**LPC P-20:0**

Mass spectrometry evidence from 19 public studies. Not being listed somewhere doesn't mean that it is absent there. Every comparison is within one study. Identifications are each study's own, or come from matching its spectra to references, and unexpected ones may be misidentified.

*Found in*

- blood plasma (Mus musculus) [4 studies]
- blood plasma (Homo sapiens) [3 studies]
- retina (Mus musculus) [2 studies]
- sciatic nerve (Mus musculus) [2 studies]
- Huh-7 Lok cells (Homo sapiens) [1 study]
- blood serum (Homo sapiens) [1 study]
- pancreatic cyst fluid (Homo sapiens) [1 study]
- prostate (Homo sapiens) [1 study]
- HT-1080 cells (Homo sapiens) [1 study]
- kidney (Mus musculus) [1 study]
- liver (Mus musculus) [1 study]
- dorsal root ganglion (Mus musculus) [1 study]
- heart (Mus musculus) [1 study]
- feces (Mus musculus) [1 study]
- blood plasma (Rattus norvegicus) [1 study]
- distal colon (Rattus norvegicus) [1 study]
- colon (Rattus norvegicus) [1 study]
- intestinal neoplasm (Rattus norvegicus) [1 study]

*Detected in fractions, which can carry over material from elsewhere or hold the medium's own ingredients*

- kidney cortex, mitochondria (Rattus norvegicus) [1 study]

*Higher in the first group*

- adipose tissue of wild-caught male Mozambique tilapia from Loskop Dam | pansteatitis vs healthy, in males | 14x (n=9)
- plasma of obese postmenopausal breast cancer survivors on the Ornish diet weight-loss program | 6 months vs baseline on the Ornish diet | 2.1x (n=10)
- blood plasma of male C57BL/6 mice | diet reversal to 10% fat vs continued high-fat diet, both with streptozotocin, at 24 weeks | 2.1x (n=9)
- distal colon of rats | tumor vs no tumor, without fish oil | 4.4x (n=3)

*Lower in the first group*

- blood plasma of male C57BL/6 mice | high-fat diet vs control diet, at 16 weeks | 2.4x (n=10)